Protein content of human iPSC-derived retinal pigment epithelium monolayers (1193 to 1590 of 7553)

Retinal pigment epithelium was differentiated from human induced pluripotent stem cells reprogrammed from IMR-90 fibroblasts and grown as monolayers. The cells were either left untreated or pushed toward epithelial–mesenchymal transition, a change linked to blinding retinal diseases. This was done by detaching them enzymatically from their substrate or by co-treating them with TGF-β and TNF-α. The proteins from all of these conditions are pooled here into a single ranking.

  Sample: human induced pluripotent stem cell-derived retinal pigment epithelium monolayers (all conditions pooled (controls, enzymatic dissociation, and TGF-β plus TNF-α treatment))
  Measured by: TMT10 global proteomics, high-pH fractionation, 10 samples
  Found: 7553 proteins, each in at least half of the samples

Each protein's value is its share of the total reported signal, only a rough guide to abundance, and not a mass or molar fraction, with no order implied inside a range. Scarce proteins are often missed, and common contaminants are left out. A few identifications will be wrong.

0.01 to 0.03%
ABHD10 [Q9NUJ1]; ABI2 [Q9NYB9]; ABLIM1 [O14639]; ACACA [Q13085]; ACAD9 [Q9H845]; ACADSB [P45954]; ACOT1/ACOT2 [Q86TX2]; ACOT9 [Q9Y305]; AGFG1 [P52594]; AGK [Q53H12]; AGO1 [Q9UL18]; AHSA1 [O95433]; AK1 [P00568]; AKAP13 [Q12802].
ALDH1B1 [P30837]; ANKRD28 [O15084]; ANP32B [Q92688]; ANXA7 [P20073]; AP2A2 [O94973]; APP [P05067]; APPL2 [Q8NEU8]; ARFGAP2 [Q8N6H7]; ARFGAP3 [Q9NP61]; ARFGEF1 [Q9Y6D6]; ARHGEF12 [Q9NZN5]; ARID1A [O14497]; ARSK [Q6UWY0]; ATAD3A [Q9NVI7].
ATP13A1 [Q9HD20]; ATP5IF1 [Q9UII2]; ATP5PB [P24539]; ATP5PO [P48047]; ATP6V0D1 [P61421]; ATP6V1E1 [P36543]; ATP6V1H [Q9UI12]; ATRX [P46100]; ATXN2L [Q8WWM7]; BAG3 [O95817]; BAZ1B [Q9UIG0]; BLVRA [P53004]; BPNT1 [O95861]; BRD3 [Q15059].
BTF3 [P20290]; BUB3 [O43684]; BZW2 [Q9Y6E2]; C11orf54 [Q9H0W9]; CAB39 [Q9Y376]; CAPRIN1 [Q14444]; CAPZA1 [P52907]; CAPZA2 [P47755]; CARHSP1 [Q9Y2V2]; CARMIL1 [Q5VZK9]; CCDC88A [Q3V6T2]; CCDC9 [Q9Y3X0]; CCNK [O75909]; CDC42 [P60953].
CDC42EP4 [Q9H3Q1]; CDC5L [Q99459]; CDK18 [Q07002]; CERT1 [Q9Y5P4]; CETN2 [P41208]; CHDH [Q8NE62]; CHMP4B [Q9H444]; CIAPIN1 [Q6FI81]; CLASP1 [Q7Z460]; CLTB [P09497]; CNOT1 [A5YKK6]; CNPY2 [Q9Y2B0]; CNTN1 [Q12860]; CPSF7 [Q8N684].
CRAT [P43155]; CRK [P46108]; CRYL1 [Q9Y2S2]; CTBS [Q01459]; CTH [P32929]; CTPS1 [P17812]; CUL5 [Q93034]; CYB5R1 [Q9UHQ9]; CYFIP1 [Q7L576]; CYP27A1 [Q02318]; DAG1 [Q14118]; DAP [P51397]; DDAH2 [O95865]; DDX23 [Q9BUQ8].
DEK [P35659]; DFFA [O00273]; DGLUCY [Q7Z3D6]; DLG1 [Q12959]; DNAJA2 [O60884]; DNAJB11 [Q9UBS4]; DNAJC13 [O75165]; DPYSL3 [Q14195]; DYNC1I2 [Q13409]; DYNLL2 [Q96FJ2]; EDC4 [Q6P2E9]; EEFSEC [P57772]; EFEMP2 [O95967]; EFHD2 [Q96C19].
EGLN1 [Q9GZT9]; EHBP1 [Q8NDI1]; EHD4 [Q9H223]; EIF2A [Q9BY44]; EIF3D [O15371]; EIF3G [O75821]; EIF4A3 [P38919]; EIF4ENIF1 [Q9NRA8]; EIF5 [P55010]; ELAVL1 [Q15717]; ELP1 [O95163]; ENPP2 [Q13822]; EPB41 [P11171]; EPHX1 [P07099].
ERH [P84090]; ERICH5 [Q6P6B1]; ETF1 [P62495]; EXOC1 [Q9NV70]; EXOC4 [Q96A65]; FAF2 [Q96CS3]; FAHD2A/FAHD2B [Q96GK7]; FAM169A [Q9Y6X4]; FAM98B [Q52LJ0]; FARSA [Q9Y285]; FAT1 [Q14517]; FBL [P22087]; FBLN2 [P98095]; FDPS [P14324].
FKBP2 [P26885]; FKBP3 [Q00688]; FTO [Q9C0B1]; FUCA2 [Q9BTY2]; G3BP2 [Q9UN86]; GAP43 [P17677]; GCC2 [Q8IWJ2]; GET3 [O43681]; GFM1 [Q96RP9]; GLUL [P15104]; GMPR2 [Q9P2T1]; GPD2 [P43304]; GPM6A [P51674]; GPR143 [P51810].
GRIPAP1 [Q4V328]; GSTK1 [Q9Y2Q3]; GTF3C1 [Q12789]; GTF3C2 [Q8WUA4]; GYS1 [P13807]; H1-10 [Q92522]; H1-2 [P16403]; H2AX/H2AC6/H2AC25/… [P16104]; HABP4 [Q5JVS0]; HDGFL2 [Q7Z4V5]; HEBP1 [Q9NRV9]; HINT1 [P49773]; HMGCL [P35914]; HNRNPAB [Q99729].
HNRNPDL [O14979]; HNRNPH3 [P31942]; HNRNPLL [Q8WVV9]; HOOK1 [Q9UJC3]; HPRT1 [P00492]; HS1BP3 [Q53T59]; HSD17B10 [Q99714]; HSD17B12 [Q53GQ0]; HSF1 [Q00613]; HTT [P42858]; IGF2BP1 [Q9NZI8]; IGFBP7 [Q16270]; IPO7 [O95373]; IRF2BP1 [Q8IU81].
IRF2BPL [Q9H1B7]; KIAA1671 [Q9BY89]; KLC4 [Q9NSK0]; LAMP2 [P13473]; LARP4 [Q71RC2]; LARP4B [Q92615]; LARS2 [Q15031]; LEO1 [Q8WVC0]; LMOD1 [P29536]; LPP [Q93052]; LRATD2 [Q96KN1]; LRRFIP1 [Q32MZ4]; LSS [P48449]; LYAR [Q9NX58].
MAD1L1 [Q9Y6D9]; MAGOHB [Q96A72]; MAN2A1 [Q16706]; MAN2B2 [Q9Y2E5]; MAOB [P27338]; MAP2K1 [Q02750]; MAP7 [Q14244]; MAPK8IP3 [Q9UPT6]; MCM2 [P49736]; ME1 [P48163]; MEPCE [Q7L2J0]; MFAP1 [P55081]; MFAP2 [P55001]; MICAL3 [Q7RTP6].
MLEC [Q14165]; MMUT [P22033]; MOGS [Q13724]; MOV10 [Q9HCE1]; MSH6 [P52701]; MTAP [Q13126]; MYDGF [Q969H8]; MYG1 [Q9HB07]; MYL6B [P14649]; MYO1C [O00159]; NAA10 [P41227]; NAV3 [Q8IVL0]; NDUFA10 [O95299]; NDUFA8 [P51970].
NDUFA9 [Q16795]; NDUFV1 [P49821]; NDUFV2 [P19404]; NF1 [P21359]; NHLRC2 [Q8NBF2]; NHSL3 [Q9P206]; NIBAN2 [Q96TA1]; NIPSNAP2 [O75323]; NSUN2 [Q08J23]; NUDCD3 [Q8IVD9]; NUDT5 [Q9UKK9]; NUFIP2 [Q7Z417]; NUP107 [P57740]; NUP133 [Q8WUM0].
NUP88 [Q99567]; OAT [P04181]; PABPC4 [Q13310]; PACSIN2 [Q9UNF0]; PADI2 [Q9Y2J8]; PALLD [Q8WX93]; PANK4 [Q9NVE7]; PAPOLA [P51003]; PCYT1A [P49585]; PDCD4 [Q53EL6]; PDS5A [Q29RF7]; PFAS [O15067]; PFDN6 [O15212]; PFKM [P08237].
PHLDB1 [Q86UU1]; PICALM [Q13492]; PLAA [Q9Y263]; PLBD2 [Q8NHP8]; PLCB4 [Q15147]; PLEKHA2 [Q9HB19]; PLEKHO2 [Q8TD55]; PMPCA [Q10713]; PMPCB [O75439]; PNISR [Q8TF01]; PNPT1 [Q8TCS8]; POGZ [Q7Z3K3]; POLR2B [P30876]; PPAT [Q06203].
PPIF [P30405]; PPM1A [P35813]; PPP1R13B [Q96KQ4]; PPP2CA [P67775]; PPP6C [O00743]; PRKAA1 [Q13131]; PRKCD [Q05655]; PRKRA [O75569]; PRMT5 [O14744]; PRPF3 [O43395]; PRPS1 [P60891]; PRRC2A [P48634]; PSMA2 [P25787]; PSMB4 [P28070].
PSMD10 [O75832]; PSMD14 [O00487]; PTGR1 [Q14914]; PXN [P49023]; QDPR [P09417]; RAB14 [P61106]; RAB1B [Q9H0U4]; RAB3GAP1 [Q15042]; RABGAP1L [Q5R372]; RALBP1 [Q15311]; RALGAPA1 [Q6GYQ0]; RAP1B/RAP1BL [P61224]; RAP1GDS1 [P52306]; RBM12 [Q9NTZ6].
RBM26 [Q5T8P6]; RBM33 [Q96EV2]; RCC2 [Q9P258]; RDH11 [Q8TC12]; RECQL [P46063]; RELCH [Q9P260]; RELN [P78509]; RNASET2 [O00584]; RNF13 [O43567]; RNF20 [Q5VTR2]; RNMT [O43148]; ROCK2 [O75116]; RPL13A [P40429]; RPL18 [Q07020].
RPL34 [P49207]; RPL35A [P18077]; RPRD2 [Q5VT52]; RPS13 [P62277]; RPS16 [P62249]; RPS5 [P46782]; RPS7 [P62081]; RRAS2 [P62070]; RRM1 [P23921]; RSL1D1 [O76021]; S100A10 [P60903]; SACM1L [Q9NTJ5]; SAMHD1 [Q9Y3Z3]; SAMM50 [Q9Y512].
SAR1A [Q9NR31]; SART1 [O43290]; SCAMP1 [O15126]; SCIN [Q9Y6U3]; SDCBP [O00560]; SDF4 [Q9BRK5]; SEC13 [P55735]; SERPINB9 [P50453]; SFN [P31947]; SGTA [O43765]; SHANK2 [Q9UPX8]; SHTN1 [A0MZ66]; SLC25A11 [Q02978]; SLC25A13 [Q9UJS0].
SLC7A5 [Q01650]; SMCHD1 [A6NHR9]; SMS [P52788]; SMU1 [Q2TAY7]; SNAP23 [O00161]; SNCA [P37840]; SNX1 [Q13596]; SNX17 [Q15036]; SNX2 [O60749]; SORD [Q00796]; SPARC [P09486]; SRC [P12931]; SRM [P19623]; SRP54 [P61011].
SRP9 [P49458]; SRSF10 [O75494]; SRSF2 [Q01130]; SRSF3 [P84103]; SRSF4 [Q08170]; SRSF5 [Q13243]; STAT1 [P42224]; STK39 [Q9UEW8]; STRIP2 [Q9ULQ0]; STRN [O43815]; STT3A [P46977]; STT3B [Q8TCJ2]; STUB1 [Q9UNE7]; SYNE1 [Q8NF91].
TANC1 [Q9C0D5]; TBC1D10B [Q4KMP7]; TBC1D2B [Q9UPU7]; TBC1D9B [Q66K14]; TBCD [Q9BTW9]; TBL1XR1 [Q9BZK7]; TECR [Q9NZ01]; THBS1 [P07996]; TIMM44 [O43615]; TIMP3 [P35625]; TKFC [Q3LXA3]; TLE4 [Q04727]; TM9SF3 [Q9HD45]; TMF1 [P82094].
TNPO1 [Q92973]; TOM1 [O60784]; TOR1AIP1 [Q5JTV8]; TPP1 [O14773]; TRIP12 [Q14669]; TSPAN10 [Q9H1Z9]; TST [Q16762]; TTLL12 [Q14166]; TXLNA [P40222]; TYR [P14679]; U2SURP [O15042]; UBE2V2 [Q15819]; UFD1 [Q92890]; UFL1 [O94874].
UMPS [P11172]; USP24 [Q9UPU5]; USP6NL [Q92738]; VPS26C [O14972]; VPS29 [Q9UBQ0]; VPS35L [Q7Z3J2]; WDR20 [Q8TBZ3]; WDR7 [Q9Y4E6]; WNK2 [Q9Y3S1]; XPOT [O43592]; XRN2 [Q9H0D6]; YAP1 [P46937]; YBX1 [P67809]; YKT6 [O15498].
YWHAB [P31946]; YWHAH [Q04917]; ZC3H14 [Q6PJT7]; ZFYVE16 [Q7Z3T8]; ZNF326 [Q5BKZ1]; ZNF687 [Q8N1G0].